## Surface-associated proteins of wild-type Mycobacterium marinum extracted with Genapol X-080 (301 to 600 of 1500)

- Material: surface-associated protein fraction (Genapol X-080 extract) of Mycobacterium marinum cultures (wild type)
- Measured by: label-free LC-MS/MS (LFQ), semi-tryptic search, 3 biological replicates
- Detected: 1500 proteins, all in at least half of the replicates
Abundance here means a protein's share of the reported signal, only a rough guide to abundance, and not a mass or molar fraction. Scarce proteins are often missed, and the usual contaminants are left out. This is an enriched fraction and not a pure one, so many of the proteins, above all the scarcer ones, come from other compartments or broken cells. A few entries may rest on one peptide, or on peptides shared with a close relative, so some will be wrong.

Rank	Gene name	Protein name	Abundance (ppm)	Seen in
301	MMAR_4307	Short-chain type dehydrogenase/reductase	270	3/3
302	pckG	Phosphoenolpyruvate carboxykinase [GTP]	260	3/3
303	ettA	Energy-dependent translational throttle protein EttA	260	3/3
304	glpD1	Glycerol-3-phosphate dehydrogenase	260	3/3
305	MMAR_2551	PE-PGRS family protein	260	3/3
306	fabG3	20-beta-hydroxysteroid dehydrogenase FabG3	250	3/3
307	MMAR_1461	PPE family protein	250	3/3
308	MMAR_3837	Cutinase	250	3/3
309	tpiA	Triosephosphate isomerase	250	3/3
310	MMAR_4802	Chitinase/cellulase	250	3/3
311	lprK	MCE-family lipoprotein LprK (MCE-family lipoprotein Mce1E)	250	3/3
312	rho	Transcription termination factor Rho	250	3/3
313	MMAR_2908	Cutinase	240	3/3
314	MMAR_1674	Beta-lactamase	240	3/3
315	nuoC	NADH-quinone oxidoreductase subunit C	240	3/3
316	MMAR_5453	Conserved hypothetical alanine rich secreted protein	240	3/3
317	rpsJ	Small ribosomal subunit protein uS10	240	3/3
318	blaC	Beta-lactamase	240	3/3
319	MMAR_2248	PE-PGRS family protein	240	3/3
320	asd	Aspartate-semialdehyde dehydrogenase	240	3/3
321	glyS	Glycine--tRNA ligase	240	3/3
322	MMAR_5135	PE-PGRS family protein, PE_PGRS15	230	3/3
323	rpmC	Large ribosomal subunit protein uL29	230	3/3
324	MMAR_3087	Conserved protein	230	3/3
325	citE_2	Citrate lyase beta subunit, CitE_2	230	3/3
326	fadE6	Acyl-CoA dehydrogenase FadE6	230	3/3
327	MMAR_1272	Conserved protein	230	3/3
328	ilvN	Acetolactate synthase small subunit	230	3/3
329	MMAR_2366	Fatty acyl-CoA reductase	230	3/3
330	MMAR_3726	Transcriptional regulator	230	3/3
331	sucC	Succinate--CoA ligase [ADP-forming] subunit beta	230	3/3
332	lprL	Lipoprotein, LprL	230	3/3
333	mobA	Probable molybdenum cofactor guanylyltransferase	230	3/3
334	MMAR_1430	DUF1490 domain-containing protein	220	3/3
335	MMAR_3077	Conserved membrane protein	220	3/3
336	MMAR_2894	PE family protein	220	3/3
337	MMAR_3652	Conserved hypothetical secreted protein	220	3/3
338	MMAR_2517	PPE family protein, PPE23	220	3/3
339	bcp	thioredoxin-dependent peroxiredoxin	220	3/3
340	lpqD	Conserved lipoprotein, LpqD	220	3/3
341	fadE15	Broad-specificity linear acyl-CoA dehydrogenase FadE5	220	3/3
342	MMAR_3540	Conserved hypothetical secreted protein	220	3/3
343	MMAR_3424	PE-PGRS family protein, PE_PGRS22	210	3/3
344	glmS	Glutamine--fructose-6-phosphate aminotransferase [isomerizing]	210	3/3
345	MMAR_0799	Transcriptional regulatory protein	210	2/3
346	tesA	Thioesterase TesA	210	3/3
347	trxB1	Thioredoxin	210	3/3
348	thrA	Homoserine dehydrogenase	210	3/3
349	sdhB_1	Succinate dehydrogenase (Iron-sulfur subunit), SdhB_1	210	3/3
350	MMAR_0968	UPF0336 protein MMAR_0968	210	3/3
351	gdh	NAD-dependent glutamate dehydrogenase Gdh	210	3/3
352	metC	O-acetylhomoserine sulfhydrylase MetC	210	3/3
353	rpsB	Small ribosomal subunit protein uS2	210	3/3
354	gpdA1	Glycerol-3-phosphate dehydrogenase [NAD(P)+]	210	3/3
355	fabG1	3-oxoacyl-[acyl-carrier-protein] reductase MabA	210	3/3
356	MMAR_3856	Short-chain type dehydrogenase/reductase	210	3/3
357	MMAR_1537	Conserved protein	210	3/3
358	mpt53	Soluble secreted antigen MPT53	210	3/3
359	esxA_1	ESAT-6-like protein	200	3/3
360	fadD28	Long-chain-fatty-acid--AMP ligase FadD28	200	3/3
361	MMAR_4218	PPE family protein	200	2/3
362	dnaN	Beta sliding clamp	200	3/3
363	MMAR_0372	PE family protein	200	3/3
364	zwf2	Glucose-6-phosphate 1-dehydrogenase	200	3/3
365	tkt	Transketolase	200	3/3
366	infB	Translation initiation factor IF-2	200	3/3
367	MMAR_2523	ATPase involved in chromosome partitioning (Soj family)	200	3/3
368	MMAR_0920	Nucleotide-binding protein MMAR_0920	200	3/3
369	MMAR_1017	Ferredoxin reductase	200	3/3
370	MMAR_2146	DUF1490 domain-containing protein	190	2/3
371	MMAR_4735	PE-PGRS family protein	190	3/3
372	fadE17_1	Acyl-CoA dehydrogenase FadE17_1	190	3/3
373	MMAR_3732	Circularly permuted ATPgrasp domain-containing protein	190	3/3
374	acs	Acetyl-coenzyme A synthetase	190	3/3
375	gabD1	Succinate-semialdehyde dehydrogenase [NADP+] dependent (SsdH) GabD1	190	3/3
376	lsr2	Nucleoid-associated protein Lsr2	190	3/3
377	MMAR_2941	non-specific serine/threonine protein kinase	190	3/3
378	MMAR_2647	Conserved membrane protein	190	3/3
379	ino1	Myo-inositol-1-phosphate synthase Ino1	190	3/3
380	hisG	ATP phosphoribosyltransferase	190	3/3
381	sucB	Dihydrolipoamide acetyltransferase component of pyruvate dehydrogenase complex	190	3/3
382	atsD_2	Arylsulfatase AtsD_2	190	3/3
383	parB	Chromosome partitioning protein ParB	180	3/3
384	MMAR_5088	Carbonic anhydrase	180	3/3
385	prrA	Transcriptional regulatory protein PrrA	180	3/3
386	MMAR_3344	Flavoprotein	180	3/3
387	MMAR_5241	Conserved transcriptional regulator	180	3/3
388	thrC	Threonine synthase	180	3/3
389	iniB	Conserved hypothetical membrane protein, IniB	180	3/3
390	MMAR_1514	PPE family protein, PPE51_1	180	3/3
391	bcpB	thioredoxin-dependent peroxiredoxin	180	3/3
392	fadD5	Long-chain-fatty-acid--CoA ligase FadD13	180	3/3
393	MMAR_5474	Conserved transmembrane protein	180	3/3
394	citA	Putative citrate synthase 2	180	3/3
395	trxC	Thioredoxin	180	3/3
396	ask	Aspartokinase	180	3/3
397	mce1D	MCE-family protein Mce1D	180	3/3
398	MMAR_4220	Unidentified antibiotic-transport ATP-binding protein ABC transporter	170	3/3
399	fadA3	Beta-ketoacyl CoA thiolase FadA3	170	3/3
400	MMAR_1344	Soj/ParA-related protein	170	3/3
401	MMAR_0896	Uncharacterized protein	170	3/3
402	fadE18_2	Acyl-CoA dehydrogenase FadE18_2	170	3/3
403	lpqL	Lipoprotein aminopeptidase LpqL	170	3/3
404	pykA	Pyruvate kinase	170	3/3
405	mce1B	MCE-family protein Mce1B	170	3/3
406	khpA	RNA-binding protein KhpA	170	3/3
407	MMAR_5399	Nucleoid-associated protein EspR	170	3/3
408	pyrG	CTP synthase	170	3/3
409	lppN	Lipoprotein LppN	170	3/3
410	MMAR_2534	PPE family protein	170	3/3
411	nuoD	NADH-quinone oxidoreductase subunit D	170	3/3
412	MMAR_0858	Acyl-CoA:diacylglycerol acyltransferase	170	3/3
413	rplA	Large ribosomal subunit protein uL1	170	3/3
414	mmaA1	Methoxy mycolic acid synthase 1 Mma1	170	3/3
415	dapD	2,3,4,5-tetrahydropyridine-2,6-dicarboxylate N-succinyltransferase	160	3/3
416	MMAR_2969	PE-PGRS family protein	160	3/3
417	MMAR_4335	Transcriptional regulatory protein (Probably TetR-family)	160	3/3
418	porA	Pyruvate:ferredoxin oxidoreductase, PorA, alpha subunit	160	3/3
419	lpd	Dihydrolipoyl dehydrogenase	160	3/3
420	echA1	Enoyl-CoA hydratase EchA19	160	3/3
421	mscL	Large-conductance mechanosensitive channel	160	3/3
422	MMAR_1207	PE-PGRS family protein	160	3/3
423	rpsC	Small ribosomal subunit protein uS3	160	3/3
424	MMAR_2503	Copper transporter MctB	160	3/3
425	dut	Deoxyuridine 5'-triphosphate nucleotidohydrolase	160	3/3
426	MMAR_2294	Conserved hypothetical secreted protein	160	3/3
427	ideR	Iron-dependent repressor IdeR	160	3/3
428	choD	Cholesterol oxidase	160	3/3
429	rplK	Large ribosomal subunit protein uL11	160	3/3
430	mce1C	MCE-family protein Mce1C	150	3/3
431	cbhK	Adenosine kinase	150	3/3
432	secA1		150	3/3
433	MMAR_2368	Conserved protein	150	3/3
434	sigA	RNA polymerase sigma factor SigA	150	3/3
435	adhD_1	alcohol dehydrogenase	150	3/3
436	MMAR_4939	PE-PGRS family protein	150	3/3
437	MMAR_2712	Conserved membrane protein	150	3/3
438	MMAR_0802	Conserved hypothetical secreted protein	150	3/3
439	ftsH	ATP-dependent zinc metalloprotease FtsH	150	3/3
440	eccB5	ESX-5 secretion system ATPase EccB5	150	3/3
441	trpB	Tryptophan synthase beta chain	150	3/3
442	pyrE	Orotate phosphoribosyltransferase	150	3/3
443	MMAR_1349	Conserved protein	150	3/3
444	sdhB	succinate dehydrogenase	150	3/3
445	udgL	UDP-glucose 6-dehydrogenase, UdgL	150	3/3
446	MMAR_2373	Conserved protein	150	3/3
447	MMAR_4280	PE family protein	150	3/3
448	valS	Valine--tRNA ligase	150	3/3
449	MMAR_0103	Uncharacterized protein	140	3/3
450	mmaA5	Methoxy mycolic acid synthase 5 MmaA5	140	3/3
451	MMAR_3552	Conserved hypothetical membrane protein	140	3/3
452	MMAR_3074	Peptidase	140	3/3
453	qcrB	Cytochrome bc1 complex cytochrome b subunit	140	3/3
454	qor	Quinone reductase Qor	140	3/3
455	MMAR_2179	Conserved transmembrane protein	140	3/3
456	pstS2	Phosphate-binding protein	140	3/3
457	cysQ_1	3'(2'),5-bisphosphonucleoside 3'(2')-phosphohydrolase	140	3/3
458	MMAR_1216	Acid phosphatase	140	3/3
459	MMAR_4356	Conserved protein	140	3/3
460	MMAR_1606	Long-chain-fatty-acid--CoA ligase FadD13	140	3/3
461	rpsE	Small ribosomal subunit protein uS5	140	3/3
462	greA	Transcription elongation factor GreA	140	3/3
463	MMAR_1215	Conserved protein	140	3/3
464	trcR	Two-component transcriptional regulator TrcR	140	3/3
465	gyrA	DNA gyrase subunit A	140	3/3
466	argG	Argininosuccinate synthase	140	3/3
467	MMAR_3280	Putative 4-hydroxy-4-methyl-2-oxoglutarate aldolase	140	3/3
468	ffh	Signal recognition particle protein	140	3/3
469	MMAR_0431	PE-PGRS family protein	140	3/3
470	MMAR_4959	Uncharacterized protein	140	3/3
471	MMAR_1973	Conserved protein	130	3/3
472	MMAR_1575	Conserved oxidoreductase	130	3/3
473	ndk	Nucleoside diphosphate kinase	130	3/3
474	MMAR_2973	PE-PGRS family protein	130	3/3
475	MMAR_3741	2,4-diaminopentanoate dehydrogenase C-terminal domain-containing protein	130	2/3
476	MMAR_3448	M23ase beta-sheet core domain-containing protein	130	3/3
477	porB	Pyruvate:ferredoxin oxidoreductase PorB, beta subunit	130	3/3
478	ppsA	Phenolpthiocerol synthesis type-I polyketide synthase PpsA	130	3/3
479	carB	Carbamoyl phosphate synthase large chain	130	3/3
480	fgd1	F420-dependent glucose-6-phosphate dehydrogenase	130	3/3
481	MMAR_3493	Pyridoxamine 5'-phosphate oxidase	130	3/3
482	sseA	Sulfurtransferase	130	3/3
483	qcrC	Cytochrome bc1 complex cytochrome c subunit	130	3/3
484	MMAR_2460	PE-PGRS family protein	130	3/3
485	MMAR_5065	Flavin-dependent monooxygenase, oxygenase subunit HsaA	130	3/3
486	gadB	Glutamate decarboxylase	130	3/3
487	MMAR_0226	HTH tetR-type domain-containing protein	130	3/3
488	alaS	Alanine--tRNA ligase	130	3/3
489	MMAR_5339	PE-PGRS family protein	130	2/3
490	mce1F	MCE-family protein Mce1F	130	3/3
491	echA21	Enoyl-CoA hydratase, EchA21	120	3/3
492	lipN	Lipase/esterase LipN	120	3/3
493	MMAR_3176	Non-ribosomal peptide synthetase	120	3/3
494	MMAR_2648	Oxidoreductase	120	3/3
495	ispG	4-hydroxy-3-methylbut-2-en-1-yl diphosphate synthase (flavodoxin)	120	3/3
496	MMAR_2902	Beta-1,3-glucanase	120	3/3
497	MMAR_2331	HpcH/HpaI aldolase/citrate lyase domain-containing protein	120	3/3
498	grpE	Protein GrpE	120	3/3
499	fadD7	Fatty-acid-CoA ligase FadD7	120	3/3
500	MMAR_2049	Conserved secreted protein	120	3/3
501	echA16_2	Enoyl-CoA hydratase, EchA16_2	120	3/3
502	MMAR_4944	FAD-dependent urate hydroxylase	120	3/3
503	pstP	Serine/threonine protein phosphatase PstP	120	3/3
504	ptpB	Phosphotyrosine protein phosphatase PtpB	120	3/3
505	ilvD	Dihydroxy-acid dehydratase	120	3/3
506	MMAR_2844	Metal-dependent hydrolase	120	3/3
507	galE5	UDP-glucose 4-epimerase, GalE5	120	3/3
508	MMAR_3494	PE-PGRS family protein	120	3/3
509	MMAR_0359	Aldehyde dehydrogenase	120	3/3
510	serS	Serine--tRNA ligase	120	3/3
511	mrp	Iron-sulfur cluster carrier protein	120	3/3
512	MMAR_2921	Acid stress chaperone HdeA	120	3/3
513	MMAR_3467	PE family protein	120	3/3
514	fadB2	3-hydroxybutyryl-CoA dehydrogenase	120	3/3
515	fabD	Malonyl CoA-acyl carrier protein transacylase	120	3/3
516	MMAR_1620	Uncharacterized protein	120	3/3
517	galE1	UDP-glucose 4-epimerase GalE1	120	3/3
518	leuA	2-isopropylmalate synthase	120	3/3
519	echA3	Enoyl-CoA hydratase, EchA3	110	3/3
520	MMAR_2943	Conserved protein	110	3/3
521	chdC	Coproheme decarboxylase	110	3/3
522	sseC2	Sulphur metabolism protein, SseC2	110	3/3
523	rbpA	RNA polymerase-binding protein RbpA	110	3/3
524	MMAR_3006	PPE family protein	110	2/3
525	ppsC	Phenolpthiocerol synthesis type-I polyketide synthase PpsC	110	3/3
526	rpsD	Small ribosomal subunit protein uS4	110	3/3
527	MMAR_2116	PE-PGRS family protein	110	3/3
528	MMAR_5181	Anti-sigma factor antagonist	110	3/3
529	secA2		110	3/3
530	frr	Ribosome-recycling factor	110	3/3
531	ddlA	D-alanine--D-alanine ligase	110	3/3
532	disA	DNA integrity scanning protein DisA	110	3/3
533	ppsD	Phenolpthiocerol synthesis type-I polyketide synthase PpsD	110	3/3
534	MMAR_0671	Conserved membrane protein	110	3/3
535	pheT	Phenylalanine--tRNA ligase beta subunit	110	3/3
536	MMAR_2429	Transcriptional regulatory protein PdtaR	110	3/3
537	pafA	Pup--protein ligase	110	3/3
538	pgk	Phosphoglycerate kinase	110	3/3
539	guaB2	Inosine-5'-monophosphate dehydrogenase	110	3/3
540	MMAR_2112	PE-PGRS family protein	110	3/3
541	murD	UDP-N-acetylmuramoylalanine--D-glutamate ligase	110	2/3
542	nuoI	NADH-quinone oxidoreductase subunit I	110	3/3
543	MMAR_4227	Conserved protein	110	3/3
544	MMAR_4485	Conserved hypothetical secreted protein	110	3/3
545	gltB	Ferredoxin-dependent glutamate synthase [NADPH] (Large subunit) GltB	110	3/3
546	sucD	Succinate--CoA ligase [ADP-forming] subunit alpha	110	3/3
547	glyA1	Serine hydroxymethyltransferase	110	3/3
548	MMAR_2758	Conserved protein	110	3/3
549	MMAR_2267	Conserved protein	110	3/3
550	MMAR_0063	Oxidoreductase	110	3/3
551	MMAR_2991	Molecular chaperone (Small heat shock protein)	100	3/3
552	MMAR_5292	UPF0145 protein MMAR_5292	100	3/3
553	MMAR_0407	Conserved protein	100	3/3
554	accD4_1	Propionyl-CoA carboxylase beta chain 4 AccD4_1	100	3/3
555	MMAR_3955	Conserved membrane protein	100	3/3
556	MMAR_3427	PE family protein	100	3/3
557	narL	Nitrate/nitrite response regulator protein NarL	100	3/3
558	pepN	Aminopeptidase N	100	3/3
559	rplN	Large ribosomal subunit protein uL14	100	3/3
560	aceE	Pyruvate dehydrogenase E1 component	100	3/3
561	MMAR_1144	Beta-phosphoglucomutase	100	3/3
562	adhB	alcohol dehydrogenase	100	3/3
563	fadD14	Long-chain-fatty-acid--CoA ligase FadD13	100	3/3
564	echA6	Enoyl-CoA hydratase EchA6	100	3/3
565	leuD	3-isopropylmalate dehydratase small subunit	100	3/3
566	MMAR_5331	PPE family protein	100	3/3
567	MMAR_4704	Conserved hypothetical secreted protein	100	3/3
568	MMAR_4623	Conserved hypothetical penicillin binding protein	100	3/3
569	MMAR_4999	PE-PGRS family protein	99	3/3
570	MMAR_2539	Serine/threonine-protein kinase PknD	99	3/3
571	MMAR_0154	Coenzyme F420-dependent oxidoreductase	99	3/3
572	rplY	Large ribosomal subunit protein bL25	98	3/3
573	lprC	Lipoprotein LprC	98	3/3
574	pntB	NAD(P) transhydrogenase subunit beta	98	3/3
575	eccE5	ESX-5 secretion system protein EccE5	98	3/3
576	leuS	Leucine--tRNA ligase	97	3/3
577	purD	Phosphoribosylamine--glycine ligase	97	3/3
578	MMAR_3480	Two-component transcriptional regulatory protein	96	3/3
579	cysS	Cysteine--tRNA ligase	96	3/3
580	MMAR_0810	Short-chain type oxidoreductase	96	3/3
581	MMAR_1274	LytR family transcriptional regulator	95	3/3
582	ribG	Riboflavin biosynthesis protein RibD	95	3/3
583	MMAR_0855	Conserved hypothetical secreted protein	95	3/3
584	rplX	Large ribosomal subunit protein uL24	94	3/3
585	MMAR_2846	alpha-L-fucosidase	94	3/3
586	pyrR	Bifunctional protein PyrR	94	3/3
587	gatB	Aspartyl/glutamyl-tRNA(Asn/Gln) amidotransferase subunit B	93	3/3
588	ilvX	acetolactate synthase	93	3/3
589	manB	D-alpha-D-mannose-1-phosphate guanylyltransferase ManB	93	3/3
590	polA	DNA polymerase I	92	3/3
591	MMAR_0064	Hydrolase	92	2/3
592	purT	Formate-dependent phosphoribosylglycinamide formyltransferase PurT	92	3/3
593	MMAR_3994	Conserved hypothetical alanine-rich protein	92	3/3
594	lpqH	19 kDa lipoprotein antigen LpqH	92	3/3
595	MMAR_5083	RNA polymerase-binding transcription factor CarD	92	3/3
596	MMAR_4475	PE-PGRS family protein	91	3/3
597	recA	Protein RecA	91	3/3
598	MMAR_4365	Conserved protein	91	3/3
599	MMAR_4362	PE-PGRS family protein	91	3/3
600	citE	Citrate (Pro-3s)-lyase (Beta subunit) CitE	90	3/3